5571752 (Microtubule-associated protein Jupiter) in Aedes aegypti

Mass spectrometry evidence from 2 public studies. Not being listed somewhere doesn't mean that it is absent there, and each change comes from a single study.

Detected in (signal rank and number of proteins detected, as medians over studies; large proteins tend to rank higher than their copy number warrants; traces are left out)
- midgut  no. 1400 of 2900 (1 study)
- testis (Aedes aegypti with Wolbachia pipientis)  no. 1300 of 2400 (1 study)

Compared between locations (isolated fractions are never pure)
- Aedes aegypti; early embryo vs testis: quantified only in testis (n=3)